**Mitochondrial import inner membrane translocase subunit TIM23 (LOC100362432) in Rattus norvegicus**

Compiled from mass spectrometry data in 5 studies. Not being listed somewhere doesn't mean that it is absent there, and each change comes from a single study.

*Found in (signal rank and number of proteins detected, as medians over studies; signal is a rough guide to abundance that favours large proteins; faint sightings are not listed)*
- heart; rank 2700 of 6700 (1 study)
- spermatids; rank 2400 of 4200 (1 study)
- spermatocytes; rank 2900 of 4300 (1 study)
- neurointermediate lobe of pituitary; rank 3800 of 7400 (2 studies, 2600 to 5000)

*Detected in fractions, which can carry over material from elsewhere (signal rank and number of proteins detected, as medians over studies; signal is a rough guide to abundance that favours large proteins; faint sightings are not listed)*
- L6 myoblasts, membranes; rank 1400 of 6200 (1 study)